psap (Prosaposin), Danio rerio

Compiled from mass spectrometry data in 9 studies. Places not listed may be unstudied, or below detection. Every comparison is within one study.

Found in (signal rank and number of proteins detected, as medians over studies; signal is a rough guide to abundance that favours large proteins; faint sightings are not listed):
- embryo [no. 270 of 1500 (3 studies, 140 to 2000)]
- tectum and habenula [no. 230 of 720 (1 study)]
- gastrointestinal tract [no. 810 of 1700 (1 study)]
- endothelial cells [no. 990 of 2000 (1 study)]
- sperm [no. 1700 of 4700 (1 study)]
- larval trunk [no. 2000 of 5700 (1 study)]
- atrium [no. 2300 of 5300 (1 study)]
- ventricle [no. 2500 of 5000 (1 study)]